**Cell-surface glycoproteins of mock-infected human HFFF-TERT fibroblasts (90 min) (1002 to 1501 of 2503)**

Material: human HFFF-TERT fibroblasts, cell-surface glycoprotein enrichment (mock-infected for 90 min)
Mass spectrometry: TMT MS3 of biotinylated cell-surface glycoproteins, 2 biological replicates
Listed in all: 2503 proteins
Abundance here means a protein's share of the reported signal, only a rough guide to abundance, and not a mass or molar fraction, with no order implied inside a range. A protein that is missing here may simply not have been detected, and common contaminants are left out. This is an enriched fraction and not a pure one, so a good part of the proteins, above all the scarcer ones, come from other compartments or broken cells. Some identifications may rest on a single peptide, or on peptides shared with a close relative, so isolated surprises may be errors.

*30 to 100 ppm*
ABCA2 – ATP-binding cassette sub-family A member 2
ABCE1 – ATP-binding cassette sub-family E member 1
ABR – Active breakpoint cluster region-related protein
ACAA1 – 3-ketoacyl-CoA thiolase, peroxisomal
ACADVL – Very long-chain specific acyl-CoA dehydrogenase, mitochondrial
ACAT2 – Acetyl-CoA acetyltransferase, cytosolic
ACKR3 – Atypical chemokine receptor 3
ACO2 – Aconitate hydratase, mitochondrial
ACP2 – Lysosomal acid phosphatase
ACSL4 – Long-chain-fatty-acid--CoA ligase 4
ACTR3 – Actin-related protein 3
ACVR2A – Activin receptor type-2A
ADAMTSL4 – ADAMTS-like protein 4
ADCY7 – Adenylate cyclase type 7
ADGRA3 – Adhesion G protein-coupled receptor A3
ADRB2 – Beta-2 adrenergic receptor
AHCYL2 – Adenosylhomocysteinase 3
AK2 – Adenylate kinase 2, mitochondrial
ALDH1L2 – Mitochondrial 10-formyltetrahydrofolate dehydrogenase
ALPL – Alkaline phosphatase, tissue-nonspecific isozyme
ANXA4 – Annexin A4
AP2A2 – AP-2 complex subunit alpha-2
AP2M1 – AP-2 complex subunit mu
AP2S1 – AP-2 complex subunit sigma
AP3D1 – AP-3 complex subunit delta-1
ARFGAP3 – ADP-ribosylation factor GTPase-activating protein 3
ARFGEF1 – Brefeldin A-inhibited guanine nucleotide-exchange protein 1
ARG1 – Arginase-1
ARHGAP1 – Rho GTPase-activating protein 1
ARHGAP35 – Rho GTPase-activating protein 35
ARHGDIA – Rho GDP-dissociation inhibitor 1
ARHGEF1 – Rho guanine nucleotide exchange factor 1
ARHGEF2 – Rho guanine nucleotide exchange factor 2
ARL3 – ADP-ribosylation factor-like protein 3
ARL6IP4 – ADP-ribosylation factor-like protein 6-interacting protein 4
ARMT1 – Damage-control phosphatase ARMT1
ARPC3 – Actin-related protein 2/3 complex subunit 3
ATP10D – Phospholipid-transporting ATPase VD
ATP5PD – ATP synthase peripheral stalk subunit d, mitochondrial
ATP6V1H – V-type proton ATPase subunit H
ATP8B2 – Phospholipid-transporting ATPase ID
ATRX – Transcriptional regulator ATRX
AZGP1 – Zinc-alpha-2-glycoprotein
B4GALT1 – Beta-1,4-galactosyltransferase 1
BACE1 – Beta-secretase 1
BGN – Biglycan
BOC – Brother of CDO
BRD4 – Bromodomain-containing protein 4
BST2 – Bone marrow stromal antigen 2
C11orf24 – Uncharacterized protein C11orf24
CAB39 – Calcium-binding protein 39
CACNA2D2 – Voltage-dependent calcium channel subunit alpha-2/delta-2
CADM4 – Cell adhesion molecule 4
CARMIL1 – F-actin-uncapping protein LRRC16A
CAT – Catalase
CBR3 – Carbonyl reductase [NADPH] 3
CCDC14 – Coiled-coil domain-containing protein 14
CCN3 – CCN family member 3
CCNYL1 – Cyclin-Y-like protein 1
CCT2 – T-complex protein 1 subunit beta
CCT5 – T-complex protein 1 subunit epsilon
CCT6A – T-complex protein 1 subunit zeta
CD9 – CD9 antigen
CDC42EP1 – Cdc42 effector protein 1
CDCP1 – CUB domain-containing protein 1
CELSR3 – Cadherin EGF LAG seven-pass G-type receptor 3
CEP162 – Centrosomal protein of 162 kDa
CFB – Complement factor B
CIT – Citron Rho-interacting kinase
CLASP1 – CLIP-associating protein 1
CLDN11 – Claudin-11
CLEC3B – Tetranectin
CLPTM1 – Putative lipid scramblase CLPTM1
CLU – Clusterin
CMPK1 – UMP-CMP kinase
CNN1 – Calponin-1
CNNM1 – Metal transporter CNNM1
CNPY3 – Protein canopy homolog 3
COL11A1 – Collagen alpha-1(XI) chain
COL2A1 – Collagen alpha-1(II) chain
COL3A1 – Collagen alpha-1(III) chain
COL4A1 – Collagen alpha-1(IV) chain
COL4A5 – Collagen alpha-5(IV) chain
COL5A1 – Collagen alpha-1(V) chain
COL5A2 – Collagen alpha-2(V) chain
COMP – Cartilage oligomeric matrix protein
COMT – Catechol O-methyltransferase
COPG2 – Coatomer subunit gamma-2
CPM – Carboxypeptidase M
CPNE7 – Copine-7
CPSF1 – Cleavage and polyadenylation specificity factor subunit 1
CPXM2 – Inactive carboxypeptidase-like protein X2
CSDE1 – Cold shock domain-containing protein E1
CSRP2 – Cysteine and glycine-rich protein 2
CUL2 – Cullin-2
CUL4B – Cullin-4B
CXCL12 – Stromal cell-derived factor 1
CXCL16 – C-X-C motif chemokine 16
CYFIP2 – Cytoplasmic FMR1-interacting protein 2
DAD1 – Dolichyl-diphosphooligosaccharide--protein glycosyltransferase subunit DAD1
DDX19A – ATP-dependent RNA helicase DDX19A
DES – Desmin
DISP1 – Protein dispatched homolog 1
DKK3 – Dickkopf-related protein 3
DLD – Dihydrolipoyl dehydrogenase, mitochondrial
DLG1 – Disks large homolog 1
DLGAP4 – Disks large-associated protein 4
DLL4 – Delta-like protein 4
DNAJC3 – DnaJ homolog subfamily C member 3
DNAJC7 – DnaJ homolog subfamily C member 7
DST – Dystonin
ECHS1 – Enoyl-CoA hydratase, mitochondrial
ECM1 – Extracellular matrix protein 1
EFCAB14 – EF-hand calcium-binding domain-containing protein 14
EFTUD2 – 116 kDa U5 small nuclear ribonucleoprotein component
EIF2B2 – Translation initiation factor eIF2B subunit beta
EIF2B3 – Translation initiation factor eIF2B subunit gamma
EIF3H – Eukaryotic translation initiation factor 3 subunit H
EIF3K – Eukaryotic translation initiation factor 3 subunit K
EIF6 – Eukaryotic translation initiation factor 6
ELMOD2 – ELMO domain-containing protein 2
EMD – Emerin
ENDOD1 – Endonuclease domain-containing 1 protein
ERBIN – Erbin
ESYT1 – Extended synaptotagmin-1
EVC2 – Limbin
EVPL – Envoplakin
EXOC4 – Exocyst complex component 4
FADS2 – Acyl-CoA 6-desaturase
FAF2 – FAS-associated factor 2
FAT3 – Protocadherin Fat 3
FBN1 – Fibrillin-1
FH – Fumarate hydratase, mitochondrial
FLT3LG – Fms-related tyrosine kinase 3 ligand
FLVCR1 – Choline/ethanolamine transporter FLVCR1
FMOD – Fibromodulin
FN3KRP – Ketosamine-3-kinase
GALK1 – Galactokinase
GALNT6 – Polypeptide N-acetylgalactosaminyltransferase 6
GAS1 – Growth arrest-specific protein 1
GBF1 – Golgi-specific brefeldin A-resistance guanine nucleotide exchange factor 1
GDI2 – Rab GDP dissociation inhibitor beta
GDPD5 – Glycerophosphodiester phosphodiesterase domain-containing protein 5
GET3 – ATPase GET3
GFPT1 – Glutamine--fructose-6-phosphate aminotransferase [isomerizing] 1
GGCT – Gamma-glutamylcyclotransferase
GGT7 – Glutathione hydrolase 7
GLIPR1 – Glioma pathogenesis-related protein 1
GLMP – Glycosylated lysosomal membrane protein
GLO1 – Lactoylglutathione lyase
GMPS – GMP synthase [glutamine-hydrolyzing]
GNA11 – Guanine nucleotide-binding protein subunit alpha-11
GNA12 – Guanine nucleotide-binding protein subunit alpha-12
GNAI1 – Guanine nucleotide-binding protein G(i) subunit alpha-1
GNAQ – Guanine nucleotide-binding protein G(q) subunit alpha
GNB1 – Guanine nucleotide-binding protein G(I)/G(S)/G(T) subunit beta-1
GNB4 – Guanine nucleotide-binding protein subunit beta-4
GNG12 – Guanine nucleotide-binding protein G(I)/G(S)/G(O) subunit gamma-12
GNS – N-acetylglucosamine-6-sulfatase
GOPC – Golgi-associated PDZ and coiled-coil motif-containing protein
GORASP2 – Golgi reassembly-stacking protein 2
GPR39 – G-protein coupled receptor 39
GPX8 – Probable glutathione peroxidase 8
GREM1 – Gremlin-1
GYG1 – Glycogenin-1
H1-5 – Histone H1.5
H2AX – Histone H2AX
H2BC18 – Histone H2B type 2-F
H3C1 – Histone H3.1
HADHB – Trifunctional enzyme subunit beta, mitochondrial
HARS1 – Histidine--tRNA ligase, cytoplasmic
HECTD4 – Probable E3 ubiquitin-protein ligase HECTD4
HGS – Hepatocyte growth factor-regulated tyrosine kinase substrate
HMGB1 – High mobility group protein B1
HMGB2 – High mobility group protein B2
HMGN2 – Non-histone chromosomal protein HMG-17
HNRNPA2B1 – Heterogeneous nuclear ribonucleoproteins A2/B1
HNRNPH1 – Heterogeneous nuclear ribonucleoprotein H
HNRNPM – Heterogeneous nuclear ribonucleoprotein M
HNRNPU – Heterogeneous nuclear ribonucleoprotein U
HSD17B12 – Very-long-chain 3-oxoacyl-CoA reductase
HSPA2 – Heat shock-related 70 kDa protein 2
HUWE1 – E3 ubiquitin-protein ligase HUWE1
IARS1 – Isoleucine--tRNA ligase, cytoplasmic
IARS2 – Isoleucine--tRNA ligase, mitochondrial
IFNAR2 – Interferon alpha/beta receptor 2
IFT172 – Intraflagellar transport protein 172 homolog
IFT70A – Intraflagellar transport protein 70A
ILVBL – 2-hydroxyacyl-CoA lyase 2
ITCH – E3 ubiquitin-protein ligase Itchy homolog
IVL – Involucrin
JAG2 – Protein jagged-2
JAM2 – Junctional adhesion molecule B
KANK1 – KN motif and ankyrin repeat domain-containing protein 1
KCNK2 – Potassium channel subfamily K member 2
KCT2 – Keratinocyte-associated transmembrane protein 2
KDELR2 – ER lumen protein-retaining receptor 2
KIAA1549L – UPF0606 protein KIAA1549L
KIF5B – Kinesin-1 heavy chain
KPNA3 – Importin subunit alpha-4
KPNA4 – Importin subunit alpha-3
LAMA3 – Laminin subunit alpha-3
LAMA4 – Laminin subunit alpha-4
LANCL1 – Glutathione S-transferase LANCL1
LGALS7 – Galectin-7
LGALS8 – Galectin-8
LGR4 – Leucine-rich repeat-containing G-protein coupled receptor 4
LIMS2 – LIM and senescent cell antigen-like-containing domain protein 2
LMBRD1 – Lysosomal cobalamin transport escort protein LMBD1
LONP2 – Lon protease homolog 2, peroxisomal
LPP – Lipoma-preferred partner
LRIG2 – Leucine-rich repeats and immunoglobulin-like domains protein 2
LRIG3 – Leucine-rich repeats and immunoglobulin-like domains protein 3
LRP12 – Low-density lipoprotein receptor-related protein 12
LRP1B – Low-density lipoprotein receptor-related protein 1B
LRRC8C – Volume-regulated anion channel subunit LRRC8C
LRRC8D – Volume-regulated anion channel subunit LRRC8D
LSS – Lanosterol synthase
LTBP2 – Latent-transforming growth factor beta-binding protein 2
LTBP4 – Latent-transforming growth factor beta-binding protein 4
LYPD6 – Ly6/PLAUR domain-containing protein 6
LYSMD3 – LysM and putative peptidoglycan-binding domain-containing protein 3
LYZ – Lysozyme C
MAN2A1 – Alpha-mannosidase 2
MAP1B – Microtubule-associated protein 1B
MAP2K1 – Dual specificity mitogen-activated protein kinase kinase 1
MAP2K2 – Dual specificity mitogen-activated protein kinase kinase 2
MAP2K3 – Dual specificity mitogen-activated protein kinase kinase 3
MARCKSL1 – MARCKS-related protein
MARK2 – Serine/threonine-protein kinase MARK2
MARS1 – Methionine--tRNA ligase, cytoplasmic
MASP1 – Mannan-binding lectin serine protease 1
MBNL1 – Muscleblind-like protein 1
MCM4 – DNA replication licensing factor MCM4
MCM6 – DNA replication licensing factor MCM6
MCM7 – DNA replication licensing factor MCM7
MDH1 – Malate dehydrogenase, cytoplasmic
MDH2 – Malate dehydrogenase, mitochondrial
MEAK7 – MTOR-associated protein MEAK7
MED25 – Mediator of RNA polymerase II transcription subunit 25
MELTF – Melanotransferrin
MESD – LRP chaperone MESD
MGARP – Protein MGARP
MGAT2 – Alpha-1,6-mannosyl-glycoprotein 2-beta-N-acetylglucosaminyltransferase
MGRN1 – E3 ubiquitin-protein ligase MGRN1
MKLN1 – Muskelin
MON2 – Protein MON2 homolog
MT1E – Metallothionein-1E
MTBP – Mdm2-binding protein
MTCH2 – Mitochondrial carrier homolog 2
MTHFD1L – Monofunctional C1-tetrahydrofolate synthase, mitochondrial
MTOR – Serine/threonine-protein kinase mTOR
MUC1 – Mucin-1
MXRA7 – Matrix-remodeling-associated protein 7
MYH10 – Myosin-10
MYH14 – Myosin-14
NAE1 – NEDD8-activating enzyme E1 regulatory subunit
NAP1L1 – Nucleosome assembly protein 1-like 1
NARS1 – Asparagine--tRNA ligase, cytoplasmic
NASP – Nuclear autoantigenic sperm protein
NBEA – Neurobeachin
NCAPG2 – Condensin-2 complex subunit G2
NCLN – BOS complex subunit NCLN
NDRG1 – Protein NDRG1
NDST1 – Bifunctional heparan sulfate N-deacetylase/N-sulfotransferase 1
NDUFA4 – Cytochrome c oxidase subunit NDUFA4
NEK6 – Serine/threonine-protein kinase Nek6
NEK7 – Serine/threonine-protein kinase Nek7
NID1 – Nidogen-1
NLRP10 – NACHT, LRR and PYD domains-containing protein 10
NNMT – Nicotinamide N-methyltransferase
NPR1 – Atrial natriuretic peptide receptor 1
NSDHL – Sterol-4-alpha-carboxylate 3-dehydrogenase, decarboxylating
NUDC – Nuclear migration protein nudC
OLA1 – Obg-like ATPase 1
OTUB1 – Ubiquitin thioesterase OTUB1
PA2G4 – Proliferation-associated protein 2G4
PAICS – Bifunctional phosphoribosylaminoimidazole carboxylase/phosphoribosylaminoimidazole succinocarboxamide synthetase
PALLD – Palladin
PAPSS2 – Bifunctional 3'-phosphoadenosine 5'-phosphosulfate synthase 2
PCBP1 – Poly(rC)-binding protein 1
PCBP2 – Poly(rC)-binding protein 2
PCDH1 – Protocadherin-1
PCDH9 – Protocadherin-9
PCDHB11 – Protocadherin beta-11
PCDHGB7 – Protocadherin gamma-B7
PCMT1 – Protein-L-isoaspartate(D-aspartate) O-methyltransferase
PDLIM1 – PDZ and LIM domain protein 1
PDLIM5 – PDZ and LIM domain protein 5
PEBP1 – Phosphatidylethanolamine-binding protein 1
PELO – Protein pelota homolog
PFN2 – Profilin-2
PGLS – 6-phosphogluconolactonase
PGRMC2 – Membrane-associated progesterone receptor component 2
PHPT1 – 14 kDa phosphohistidine phosphatase
PICALM – Phosphatidylinositol-binding clathrin assembly protein
PIK3CB – Phosphatidylinositol 4,5-bisphosphate 3-kinase catalytic subunit beta isoform
PIK3IP1 – Phosphoinositide-3-kinase-interacting protein 1
PITRM1 – Presequence protease, mitochondrial
PLAA – Phospholipase A-2-activating protein
PLCB1 – 1-phosphatidylinositol 4,5-bisphosphate phosphodiesterase beta-1
PLCD1 – 1-phosphatidylinositol 4,5-bisphosphate phosphodiesterase delta-1
PLOD1 – Procollagen-lysine,2-oxoglutarate 5-dioxygenase 1
PLSCR1 – Phospholipid scramblase 1
POF1B – Protein POF1B
PPA1 – Inorganic pyrophosphatase
PPIB – Peptidyl-prolyl cis-trans isomerase B
PPL – Periplakin
PPP1CA – Serine/threonine-protein phosphatase PP1-alpha catalytic subunit
PPP2CB – Serine/threonine-protein phosphatase 2A catalytic subunit beta isoform
PPP2R3A – Serine/threonine-protein phosphatase 2A regulatory subunit B'' subunit alpha
PPP2R5D – Serine/threonine-protein phosphatase 2A 56 kDa regulatory subunit delta isoform
PPP3CA – Protein phosphatase 3 catalytic subunit alpha
PRAF2 – PRA1 family protein 2
PRDX2 – Peroxiredoxin-2
PRDX5 – Peroxiredoxin-5, mitochondrial
PRKAA1 – 5'-AMP-activated protein kinase catalytic subunit alpha-1
PROS1 – Vitamin K-dependent protein S
PRPH – Peripherin
PRPS2 – Ribose-phosphate pyrophosphokinase 2
PSMD1 – 26S proteasome non-ATPase regulatory subunit 1
PSMD11 – 26S proteasome non-ATPase regulatory subunit 11
PSMD13 – 26S proteasome non-ATPase regulatory subunit 13
PSMD8 – 26S proteasome non-ATPase regulatory subunit 8
PSMD9 – 26S proteasome non-ATPase regulatory subunit 9
PTGES – Prostaglandin E synthase
PTK2B – Protein-tyrosine kinase 2-beta
PTPRB – Receptor-type tyrosine-protein phosphatase beta
PTTG1IP – Pituitary tumor-transforming gene 1 protein-interacting protein
RAB10 – Ras-related protein Rab-10
RAB11B – Ras-related protein Rab-11B
RAB14 – Ras-related protein Rab-14
RAB1A – Ras-related protein Rab-1A
RAB1B – Ras-related protein Rab-1B
RAB3D – Ras-related protein Rab-3D
RAB40C – Ras-related protein Rab-40C
RAB4B – Ras-related protein Rab-4B
RAB5A – Ras-related protein Rab-5A
RAB5B – Ras-related protein Rab-5B
RAB8A – Ras-related protein Rab-8A
RABGAP1 – Rab GTPase-activating protein 1
RAD23B – UV excision repair protein RAD23 homolog B
RASA1 – Ras GTPase-activating protein 1
RASA2 – Ras GTPase-activating protein 2
RCN1 – Reticulocalbin-1
RDH11 – Retinol dehydrogenase 11
REEP5 – Receptor expression-enhancing protein 5
RFX5 – DNA-binding protein RFX5
RHOC – Rho-related GTP-binding protein RhoC
RIPOR1 – Rho family-interacting cell polarization regulator 1
RNF167 – E3 ubiquitin-protein ligase RNF167
ROCK1 – Rho-associated protein kinase 1
ROCK2 – Rho-associated protein kinase 2
RPL13 – Large ribosomal subunit protein eL13
RPL19 – Large ribosomal subunit protein eL19
RPL22 – Large ribosomal subunit protein eL22
RPL23 – Large ribosomal subunit protein uL14
RPL27A – Large ribosomal subunit protein uL15
RPL3 – Large ribosomal subunit protein uL3
RPN2 – Dolichyl-diphosphooligosaccharide--protein glycosyltransferase subunit 2
RPS11 – Small ribosomal subunit protein uS17
RPS14 – Small ribosomal subunit protein uS11
RPS16 – Small ribosomal subunit protein uS9
RPS23 – Small ribosomal subunit protein uS12
RPS27 – Small ribosomal subunit protein eS27
RPS8 – Small ribosomal subunit protein eS8
RRAS – Ras-related protein R-Ras
RRAS2 – Ras-related protein R-Ras2
RRBP1 – Ribosome-binding protein 1
RTN3 – Reticulon-3
RTN4 – Reticulon-4
RTN4RL2 – Reticulon-4 receptor-like 2
S100A16 – Protein S100-A16
S100A8 – Protein S100-A8
SACM1L – Phosphatidylinositol-3-phosphatase SAC1
SBDS – Ribosome maturation protein SBDS
SCAF11 – Protein SCAF11
SCAMP2 – Secretory carrier-associated membrane protein 2
SCARA3 – Scavenger receptor class A member 3
SCD – Stearoyl-CoA desaturase
SCP2 – Sterol carrier protein 2
SCRN1 – Secernin-1
SCUBE3 – Signal peptide, CUB and EGF-like domain-containing protein 3
SDC3 – Syndecan-3
SEC24D – Protein transport protein Sec24D
SEMA6D – Semaphorin-6D
SEPTIN8 – Septin-8
SERBP1 – SERPINE1 mRNA-binding protein 1
SERPINB6 – Serpin B6
SFXN1 – Sideroflexin-1
SGCE – Epsilon-sarcoglycan
SGTA – Small glutamine-rich tetratricopeptide repeat-containing protein alpha
SH3GL1 – Endophilin-A2
SH3GLB1 – Endophilin-B1
SHISA4 – Protein shisa-4
SIDT2 – SID1 transmembrane family member 2
SLC16A2 – Monocarboxylate transporter 8
SLC22A17 – Solute carrier family 22 member 17
SLC22A5 – Organic cation/carnitine transporter 2
SLC25A10 – Mitochondrial dicarboxylate carrier
SLC25A22 – Mitochondrial glutamate carrier 1
SLC25A6 – ADP/ATP translocase 3
SLC2A12 – Solute carrier family 2, facilitated glucose transporter member 12
SLC35B2 – Adenosine 3'-phospho 5'-phosphosulfate transporter 1
SLC38A10 – Solute carrier family 38 member 10
SLC45A4 – Solute carrier family 45 member 4
SLC4A3 – Anion exchange protein 3
SLC4A4 – Electrogenic sodium bicarbonate cotransporter 1
SLC6A8 – Sodium- and chloride-dependent creatine transporter 1
SMAD2 – Mothers against decapentaplegic homolog 2
SMAP – Small acidic protein
SMARCA2 – SWI/SNF-related matrix-associated actin-dependent regulator of chromatin subfamily A member 2
SMS – Spermine synthase
SNRNP200 – U5 small nuclear ribonucleoprotein 200 kDa helicase
SNX18 – Sorting nexin-18
SNX5 – Sorting nexin-5
SP100 – Nuclear autoantigen Sp-100
SPARC – SPARC
SPART – Spartin
SPRYD7 – SPRY domain-containing protein 7
SPTAN1 – Spectrin alpha chain, non-erythrocytic 1
SPTBN4 – Spectrin beta chain, non-erythrocytic 4
SREK1 – Splicing regulatory glutamine/lysine-rich protein 1
SRGAP2 – SLIT-ROBO Rho GTPase-activating protein 2
SRI – Sorcin
SRPRA – Signal recognition particle receptor subunit alpha
SRSF11 – Serine/arginine-rich splicing factor 11
SRSF2 – Serine/arginine-rich splicing factor 2
SRSF3 – Serine/arginine-rich splicing factor 3
SRSF4 – Serine/arginine-rich splicing factor 4
SRSF7 – Serine/arginine-rich splicing factor 7
SRSF8 – Serine/arginine-rich splicing factor 8
SSTR1 – Somatostatin receptor type 1
ST13 – Hsc70-interacting protein
STAT3 – Signal transducer and activator of transcription 3
STK24 – Serine/threonine-protein kinase 24
STMN1 – Stathmin
STT3B – Dolichyl-diphosphooligosaccharide--protein glycosyltransferase subunit STT3B
STX4 – Syntaxin-4
SUGT1 – Protein SGT1 homolog
SYNE1 – Nesprin-1
SYNE2 – Nesprin-2
TACR1 – Substance-P receptor
TAF4 – Transcription initiation factor TFIID subunit 4
TAOK2 – Serine/threonine-protein kinase TAO2
TBC1D10B – TBC1 domain family member 10B
TBCB – Tubulin-folding cofactor B
TCP1 – T-complex protein 1 subunit alpha
TENM4 – Teneurin-4
TFPI2 – Tissue factor pathway inhibitor 2
TGFB1 – Transforming growth factor beta-1 proprotein
TGFBI – Transforming growth factor-beta-induced protein ig-h3
THBS4 – Thrombospondin-4
THSD1 – Thrombospondin type-1 domain-containing protein 1
TIE1 – Tyrosine-protein kinase receptor Tie-1
TIMP1 – Metalloproteinase inhibitor 1
TM9SF2 – Transmembrane 9 superfamily member 2
TM9SF3 – Transmembrane 9 superfamily member 3
TMBIM1 – Protein lifeguard 3
TMEM106B – Transmembrane protein 106B
TMEM165 – Putative divalent cation/proton antiporter TMEM165
TMEM181 – Transmembrane protein 181
TMEM184B – Transmembrane protein 184B
TMEM214 – Transmembrane protein 214
TMEM63A – Mechanosensitive cation channel TMEM63A
TMEM9 – Proton-transporting V-type ATPase complex assembly regulator TMEM9
TMEM9B – Transmembrane protein 9B
TOLLIP – Toll-interacting protein
TP63 – Tumor protein 63
TPM2 – Tropomyosin beta chain
TPST2 – Protein-tyrosine sulfotransferase 2
TRAM1 – Translocating chain-associated membrane protein 1
TRIM29 – Tripartite motif-containing protein 29
TRIO – Triple functional domain protein
TTC1 – Tetratricopeptide repeat protein 1
TUBA4A – Tubulin alpha-4A chain
TVP23C – Golgi apparatus membrane protein TVP23 homolog C
TXNIP – Thioredoxin-interacting protein
UBE2D3 – Ubiquitin-conjugating enzyme E2 D3
UBE2I – SUMO-conjugating enzyme UBC9
UBE2M – NEDD8-conjugating enzyme Ubc12
UQCRC1 – Cytochrome b-c1 complex subunit 1, mitochondrial
USP9X – Ubiquitin carboxyl-terminal hydrolase 9X
VAPA – Vesicle-associated membrane protein-associated protein A
VASP – Vasodilator-stimulated phosphoprotein
VCAM1 – Vascular cell adhesion protein 1
VDAC1 – Non-selective voltage-gated ion channel VDAC1
VDAC3 – Non-selective voltage-gated ion channel VDAC3
WASHC4 – WASH complex subunit 4
WDFY1 – WD repeat and FYVE domain-containing protein 1
WDFY3 – WD repeat and FYVE domain-containing protein 3
XPO7 – Exportin-7
XPOT – Exportin-T
XXYLT1 – Xyloside xylosyltransferase 1
YES1 – Tyrosine-protein kinase Yes
YIPF1 – Protein YIPF1
ZDBF2 – DBF4-type zinc finger-containing protein 2
ZDHHC20 – Palmitoyltransferase ZDHHC20
ZNF384 – Zinc finger protein 384
ZRANB2 – Zinc finger Ran-binding domain-containing protein 2